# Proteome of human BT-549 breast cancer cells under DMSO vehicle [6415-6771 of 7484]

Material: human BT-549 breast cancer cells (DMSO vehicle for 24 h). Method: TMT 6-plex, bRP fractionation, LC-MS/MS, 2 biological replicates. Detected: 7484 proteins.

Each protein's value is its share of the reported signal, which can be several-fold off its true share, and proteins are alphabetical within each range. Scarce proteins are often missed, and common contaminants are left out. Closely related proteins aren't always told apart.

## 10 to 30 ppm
  ACOT11 Acyl-coenzyme A thioesterase 11
  ACTN3 Alpha-actinin-3
  ALG11 GDP-Man:Man(3)GlcNAc(2)-PP-Dol alpha-1,2-mannosyltransferase
  ALG12 Dol-P-Man:Man(7)GlcNAc(2)-PP-Dol alpha-1,6-mannosyltransferase
  ALG14 UDP-N-acetylglucosamine transferase subunit ALG14
  ALG6 Dolichyl pyrophosphate Man9GlcNAc2 alpha-1,3-glucosyltransferase
  AMBRA1 Activating molecule in BECN1-regulated autophagy protein 1
  ANKRD39 Ankyrin repeat domain-containing protein 39
  AP4B1 AP-4 complex subunit beta-1
  AP5S1 AP-5 complex subunit sigma-1
  AP5Z1 AP-5 complex subunit zeta-1
  APBB1 Amyloid beta precursor protein binding family B member 1
  APH1A Gamma-secretase subunit APH-1A
  ARID5B AT-rich interactive domain-containing protein 5B
  ARLN Sarcoplasmic/endoplasmic reticulum calcium ATPase regulator ARLN
  ATP11B Phospholipid-transporting ATPase IF
  C14orf119 Uncharacterized protein C14orf119
  C5orf22 UPF0489 protein C5orf22
  C6orf47 Uncharacterized protein C6orf47
  CADM1 Cell adhesion molecule 1
  CARNMT1 Carnosine N-methyltransferase
  CCDC18 Coiled-coil domain-containing protein 18
  CCDC90B Coiled-coil domain-containing protein 90B, mitochondrial
  CD40 Tumor necrosis factor receptor superfamily member 5
  CDAN1 Codanin-1
  CDC6 Cell division control protein 6 homolog
  CDPF1 Cysteine-rich DPF motif domain-containing protein 1
  CERK Ceramide kinase
  CHN1 N-chimaerin
  CLCN6 H(+)/Cl(-) exchange transporter 6
  CLN5 Bis(monoacylglycero)phosphate synthase CLN5
  CMC4 Cx9C motif-containing protein 4
  COA4 Cytochrome c oxidase assembly factor 4 homolog, mitochondrial
  COL14A1 Collagen alpha-1(XIV) chain
  COL7A1 Collagen alpha-1(VII) chain
  COX7B Cytochrome c oxidase subunit 7B, mitochondrial
  CPVL Probable serine carboxypeptidase CPVL
  CTH Cystathionine gamma-lyase
  DCAF16 DDB1- and CUL4-associated factor 16
  DCUN1D3 DCN1-like protein 3
  DIXDC1 Dixin
  DPY30 Protein dpy-30 homolog
  DTL Denticleless protein homolog
  DTWD2 tRNA-uridine aminocarboxypropyltransferase 2
  DUS1L tRNA-dihydrouridine(16/17) synthase [NAD(P)(+)]-like
  EBAG9 Receptor-binding cancer antigen expressed on SiSo cells
  EHHADH Peroxisomal bifunctional enzyme
  EIF2AK3 Eukaryotic translation initiation factor 2-alpha kinase 3
  ELK1 ETS domain-containing protein Elk-1
  ELMOD2 ELMO domain-containing protein 2
  ELP5 Elongator complex protein 5
  ENTPD4 Ectonucleoside triphosphate diphosphohydrolase 4
  ENTPD5 Nucleoside diphosphate phosphatase ENTPD5
  EVI5L EVI5-like protein
  EXT1 Exostosin-1
  FAM168A Protein FAM168A
  FANCG Fanconi anemia group G protein
  FCF1 rRNA-processing protein FCF1 homolog
  FOSL2 Fos-related antigen 2
  FZR1 Fizzy-related protein homolog
  GABBR2 Gamma-aminobutyric acid type B receptor subunit 2
  GAS6 Growth arrest-specific protein 6
  GATA6 Transcription factor GATA-6
  GCA Grancalcin
  GIGYF1 GRB10-interacting GYF protein 1
  GLRX Glutaredoxin-1
  H3-3A Histone H3.3
  HINT3 Adenosine 5'-monophosphoramidase HINT3
  HRAS GTPase HRas
  IFRD1 Interferon-related developmental regulator 1
  INTS6L Integrator complex subunit 6-like
  IRF2 Interferon regulatory factor 2
  JPH2 Junctophilin-2
  KBTBD2 Kelch repeat and BTB domain-containing protein 2
  KCTD5 BTB/POZ domain-containing protein KCTD5
  KDM4C Lysine-specific demethylase 4C
  KIAA0586 Protein TALPID3
  KIZ Centrosomal protein kizuna
  KLHL25 Kelch-like protein 25
  KLHL7 Kelch-like protein 7
  KMT2E Inactive histone-lysine N-methyltransferase 2E
  LAPTM4B Lysosomal-associated transmembrane protein 4B
  LONP2 Lon protease homolog 2, peroxisomal
  LRP2 Low-density lipoprotein receptor-related protein 2
  LRRC1 Leucine-rich repeat-containing protein 1
  LRRC41 Leucine-rich repeat-containing protein 41
  MAN2A2 Alpha-mannosidase 2x
  MANEA Glycoprotein endo-alpha-1,2-mannosidase
  MAPKBP1 Mitogen-activated protein kinase-binding protein 1
  MBD1 Methyl-CpG-binding domain protein 1
  MED7 Mediator of RNA polymerase II transcription subunit 7
  METTL15 12S rRNA N(4)-cytidine methyltransferase METTL15
  MID1IP1 Mid1-interacting protein 1
  MLF1 Myeloid leukemia factor 1
  MRM2 rRNA methyltransferase 2, mitochondrial
  MRPS17 I3L0E3_HUMAN 28S ribosomal protein S17, mitochondrial
  MTMR2 Phosphatidylinositol-3,5-bisphosphate 3-phosphatase MTMR2
  MYO1D Unconventional myosin-Id
  NAA80 N-alpha-acetyltransferase 80
  NEK1 Serine/threonine-protein kinase Nek1
  NHSL1 NHS-like protein 1
  NID2 Nidogen-2
  NLGN2 Neuroligin-2
  NRSN2 Neurensin-2
  OCLN Occludin
  OR1M1 Olfactory receptor 1M1
  P2RX4 P2X purinoceptor 4
  PABIR2 PABIR family member 2
  PAGR1 PAXIP1-associated glutamate-rich protein 1
  PCDH7 Protocadherin-7
  PCDHGA9 Protocadherin gamma-A9
  PCLAF PCNA-associated factor
  PDCD2 Programmed cell death protein 2
  PDE7A High affinity 3',5'-cyclic-AMP phosphodiesterase 7A
  PHKA2 Phosphorylase b kinase regulatory subunit alpha, liver isoform
  PHYHIPL Phytanoyl-CoA hydroxylase-interacting protein-like
  PIGX GPI alpha-1,4-mannosyltransferase I, stabilizing subunit
  PKD2 Polycystin-2
  PLEKHG3 Pleckstrin homology domain-containing family G member 3
  PLSCR1 Phospholipid scramblase 1
  PNMA1 Paraneoplastic antigen Ma1
  POLG2 DNA polymerase subunit gamma-2
  PON2 Serum paraoxonase/arylesterase 2
  PPID Peptidyl-prolyl cis-trans isomerase D
  PRXL2A Peroxiredoxin-like 2A
  PRXL2C Peroxiredoxin-like 2C
  PSD3 PH and SEC7 domain-containing protein 3
  PSEN2 Presenilin-2
  PTBP2 Polypyrimidine tract-binding protein 2
  PTCD2 Pentatricopeptide repeat-containing protein 2, mitochondrial
  RABL2A Rab-like protein 2A
  RAPGEF1 Rap guanine nucleotide exchange factor 1
  RASSF1 Ras association domain-containing protein 1
  RC3H1 Roquin-1
  RETREG2 Reticulophagy regulator 2
  RGP1 RAB6A-GEF complex partner protein 2
  RNF7 RING-box protein 2
  RPS6KC1 Ribosomal protein S6 kinase delta-1
  RYK Tyrosine-protein kinase RYK
  SAMD11 Sterile alpha motif domain-containing protein 11
  SARAF Store-operated calcium entry-associated regulatory factor
  SBSPON Somatomedin-B and thrombospondin type-1 domain-containing protein
  SCAPER S phase cyclin A-associated protein in the endoplasmic reticulum
  SEC11C Signal peptidase complex catalytic subunit SEC11C
  SFMBT1 Scm-like with four MBT domains protein 1
  SHFL Shiftless antiviral inhibitor of ribosomal frameshifting protein
  SHROOM2 Protein Shroom2
  SIPA1L3 Signal-induced proliferation-associated 1-like protein 3
  SIX5 Homeobox protein SIX5
  SLC27A1 Long-chain fatty acid transport protein 1
  SLCO4A1 Solute carrier organic anion transporter family member 4A1
  SNX11 Sorting nexin-11
  SPCS1 Signal peptidase complex subunit 1
  SPOCK1 Testican-1
  SPRED1 Sprouty-related, EVH1 domain-containing protein 1
  SSR2 Translocon-associated protein subunit beta
  SYNJ1 Synaptojanin-1
  SYTL2 Synaptotagmin-like protein 2
  TAOK3 Serine/threonine-protein kinase TAO3
  TAP2 Antigen peptide transporter 2
  TECPR1 Tectonin beta-propeller repeat-containing protein 1
  TENT2 Poly(A) RNA polymerase GLD2
  TFCP2 Alpha-globin transcription factor CP2
  TGFBR3 Transforming growth factor beta receptor type 3
  TIFA TRAF-interacting protein with FHA domain-containing protein A
  TMEM115 Transmembrane protein 115
  TMEM165 Putative divalent cation/proton antiporter TMEM165
  TMEM184C Transmembrane protein 184C
  TMEM223 Transmembrane protein 223
  TNRC18 Trinucleotide repeat-containing gene 18 protein
  TOMM40L Mitochondrial import receptor subunit TOM40B
  TOPORS E3 ubiquitin-protein ligase Topors
  TOR3A Torsin-3A
  TRAF3 TNF receptor-associated factor 3
  TRAPPC2 Trafficking protein particle complex subunit 2
  TRIM37 E3 ubiquitin-protein ligase TRIM37
  TSPAN9 Tetraspanin-9
  TTF1 Transcription termination factor 1
  TWNK Twinkle mtDNA helicase
  UBE2A Ubiquitin-conjugating enzyme E2 A
  UEVLD Ubiquitin-conjugating enzyme E2 variant 3
  VGLL4 Transcription cofactor vestigial-like protein 4
  VNN1 Pantetheinase
  WDCP WD repeat and coiled-coil-containing protein
  XIRP2 Xin actin-binding repeat-containing protein 2
  YIF1B Protein YIF1B
  YIPF6 Protein YIPF6
  ZC4H2 Zinc finger C4H2 domain-containing protein
  ZCCHC10 Zinc finger CCHC domain-containing protein 10
  ZCCHC9 Zinc finger CCHC domain-containing protein 9
  ZFP3 Zinc finger protein 3 homolog
  ZNF286A K7ENW2_HUMAN Zinc finger protein 286A
  ZNF292 Zinc finger protein 292
  ZNF362 Zinc finger protein 362
  ZNF451 E3 SUMO-protein ligase ZNF451
  ZNF503 Zinc finger protein 503
  ZNF654 Zinc finger protein 654
  ZNF787 Zinc finger protein 787
  ZNHIT3 Zinc finger HIT domain-containing protein 3
  ZWINT Outer kinetochore KNL1 complex subunit ZWINT

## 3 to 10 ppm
  ABTB2 Ankyrin repeat and BTB/POZ domain-containing protein 2
  ACAD10 Acyl-CoA dehydrogenase family member 10
  ADGRE5 Adhesion G protein-coupled receptor E5
  ADGRG1 Adhesion G-protein coupled receptor G1
  AGA N(4)-(beta-N-acetylglucosaminyl)-L-asparaginase
  AGGF1 Angiogenic factor with G patch and FHA domains 1
  ALKBH6 Probable RNA/DNA demethylase ALKBH6
  AP4E1 AP-4 complex subunit epsilon-1
  AP5M1 AP-5 complex subunit mu-1
  ARSB Arylsulfatase B
  ASL Argininosuccinate lyase
  ASXL2 Putative Polycomb group protein ASXL2
  BBS1 BBSome complex member BBS1
  BCL7A B-cell CLL/lymphoma 7 protein family member A
  BRF1 Transcription factor IIIB 90 kDa subunit
  BTBD9 BTB/POZ domain-containing protein 9
  C17orf100 Uncharacterized protein C17orf100
  C1orf21 Uncharacterized protein C1orf21
  CABLES1 CDK5 and ABL1 enzyme substrate 1
  CARD8 Caspase recruitment domain-containing protein 8
  CCDC85C Coiled-coil domain-containing protein 85C
  CCDC92 Coiled-coil domain-containing protein 92
  CDH6 Cadherin-6
  CDR2 Cerebellar degeneration-related protein 2
  CENPP Centromere protein P
  CHKA Choline kinase alpha
  CLEC3B Tetranectin
  CLIP3 CAP-Gly domain-containing linker protein 3
  CNST Consortin
  COPRS Coordinator of PRMT5 and differentiation stimulator
  CRTC3 CREB-regulated transcription coactivator 3
  DCUN1D4 DCN1-like protein 4
  DFFB DNA fragmentation factor subunit beta
  DIPK1A Divergent protein kinase domain 1A
  DIS3L DIS3-like exonuclease 1
  DKK1 Dickkopf-related protein 1
  EIF2AK1 Eukaryotic translation initiation factor 2-alpha kinase 1
  EPC1 Enhancer of polycomb homolog 1
  ERCC1 DNA excision repair protein ERCC-1
  EURL Protein EURL homolog
  EXOSC4 Exosome complex component RRP41
  FAM234B Protein FAM234B
  FIBCD1 Fibrinogen C domain-containing protein 1
  FKBPL FK506-binding protein-like
  FKRP Ribitol 5-phosphate transferase FKRP
  FLVCR1 Choline/ethanolamine transporter FLVCR1
  FRRS1 Ferric-chelate reductase 1
  FUT11 GDP-fucose protein O-fucosyltransferase 4
  GALNT12 Polypeptide N-acetylgalactosaminyltransferase 12
  GAN Gigaxonin
  GINM1 Glycoprotein integral membrane protein 1
  GLDC Glycine dehydrogenase (decarboxylating), mitochondrial
  GLRX2 Glutaredoxin-2, mitochondrial
  GMEB2 Glucocorticoid modulatory element-binding protein 2
  GRAMD2B GRAM domain-containing protein 2B
  GRAMD4 GRAM domain-containing protein 4
  GRPEL2 GrpE protein homolog 2, mitochondrial
  GSTT1 Glutathione S-transferase theta-1
  GTF2H3 General transcription factor IIH subunit 3
  HEATR5B HEAT repeat-containing protein 5B
  HSP90AB2P Putative heat shock protein HSP 90-beta 2
  IFT43 Intraflagellar transport protein 43 homolog
  ING2 Inhibitor of growth protein 2
  INIP SOSS complex subunit C
  INO80 Chromatin-remodeling ATPase INO80
  ITPRIP Inositol 1,4,5-trisphosphate receptor-interacting protein
  ITPRIPL2 Inositol 1,4,5-trisphosphate receptor-interacting protein-like 2
  KANSL1 KAT8 regulatory NSL complex subunit 1
  KANSL2 KAT8 regulatory NSL complex subunit 2
  KPTN KICSTOR complex protein kaptin
  KRAS GTPase KRas
  LIN54 Protein lin-54 homolog
  LPCAT3 Lysophospholipid acyltransferase 5
  LYRM2 LYR motif-containing protein 2
  MARCHF3 E3 ubiquitin-protein ligase MARCHF3
  MARCHF6 E3 ubiquitin-protein ligase MARCHF6
  MASTL Serine/threonine-protein kinase greatwall
  MEF2A Myocyte-specific enhancer factor 2A
  MICALL2 MICAL-like protein 2
  MLH3 DNA mismatch repair protein Mlh3
  MON1A Vacuolar fusion protein MON1 homolog A
  MPLKIP M-phase-specific PLK1-interacting protein
  MPV17 Mitochondrial inner membrane protein Mpv17
  MYO19 Unconventional myosin-XIX
  MYSM1 Deubiquitinase MYSM1
  NAA38 N-alpha-acetyltransferase 38, NatC auxiliary subunit
  NBEA Neurobeachin
  NCOA1 Nuclear receptor coactivator 1
  NHLRC3 NHL repeat-containing protein 3
  NME6 Nucleoside diphosphate kinase 6
  NUDT10 Diphosphoinositol polyphosphate phosphohydrolase 3-alpha
  NUDT16 U8 snoRNA-decapping enzyme
  OARD1 ADP-ribose glycohydrolase OARD1
  PARD6B Partitioning defective 6 homolog beta
  PCDH1 Protocadherin-1
  PDK2 [Pyruvate dehydrogenase (acetyl-transferring)] kinase isozyme 2, mitochondrial
  PDSS2 All trans-polyprenyl-diphosphate synthase PDSS2
  PLEKHA7 Pleckstrin homology domain-containing family A member 7
  PLPP2 Phospholipid phosphatase 2
  PLXNB1 Plexin-B1
  POLR2D DNA-directed RNA polymerase II subunit RPB4
  POP4 Ribonuclease P protein subunit p29
  PPP1R16A Protein phosphatase 1 regulatory subunit 16A
  PPP2R5A Serine/threonine-protein phosphatase 2A 56 kDa regulatory subunit alpha isoform
  PRAF2 PRA1 family protein 2
  R3HCC1L Coiled-coil domain-containing protein R3HCC1L
  RFXAP Regulatory factor X-associated protein
  RGPD2 RANBP2-like and GRIP domain-containing protein 2
  RGS19 Regulator of G-protein signaling 19
  RNF126 E3 ubiquitin-protein ligase RNF126
  RNF170 E3 ubiquitin-protein ligase RNF170
  RPGRIP1L Protein fantom
  RXYLT1 Ribitol-5-phosphate xylosyltransferase 1
  SEM1 26S proteasome complex subunit SEM1
  SFXN5 Sideroflexin-5
  SLC30A7 Zinc transporter 7
  SLC52A2 Solute carrier family 52, riboflavin transporter, member 2
  SMPD2 Sphingomyelin phosphodiesterase 2
  SNRNP48 U11/U12 small nuclear ribonucleoprotein 48 kDa protein
  SNX13 Sorting nexin-13
  SNX14 Sorting nexin-14
  SP3 Transcription factor Sp3
  SPTB Spectrin beta chain, erythrocytic
  SS18L1 Calcium-responsive transactivator
  STARD4 StAR-related lipid transfer protein 4
  STK17B Serine/threonine-protein kinase 17B
  STK32C Serine/threonine-protein kinase 32C
  STK35 Serine/threonine-protein kinase 35
  STON1 Stonin-1
  SVBP Small vasohibin-binding protein
  TADA2B Transcriptional adapter 2-beta
  TCEANC2 Transcription elongation factor A N-terminal and central domain-containing protein 2
  TMEM245 Transmembrane protein 245
  TRIM62 E3 ubiquitin-protein ligase TRIM62
  TTC14 Tetratricopeptide repeat protein 14
  TTC39C Tetratricopeptide repeat protein 39C
  TUBE1 Tubulin epsilon chain
  TUBGCP6 Gamma-tubulin complex component 6
  USP20 Ubiquitin carboxyl-terminal hydrolase 20
  USP54 Ubiquitin carboxyl-terminal hydrolase 54
  VEZF1 Vascular endothelial zinc finger 1
  VSTM2L V-set and transmembrane domain-containing protein 2-like protein
  VWA1 von Willebrand factor A domain-containing protein 1
  WDR25 WD repeat-containing protein 25
  WDR53 WD repeat-containing protein 53
  WHR1 Winged helix repair factor 1
  WWC2 Protein WWC2
  XYLB Xylulose kinase
  ZCRB1 Zinc finger CCHC-type and RNA-binding motif-containing protein 1
  ZDHHC13 Palmitoyltransferase ZDHHC13
  ZDHHC17 Palmitoyltransferase ZDHHC17
  ZKSCAN1 Zinc finger protein with KRAB and SCAN domains 1
  ZNF496 Zinc finger protein 496
  ZNF667 Zinc finger protein 667
  ZNF668 Zinc finger protein 668
  ZNF740 Zinc finger protein 740
  ZYG11B Protein zyg-11 homolog B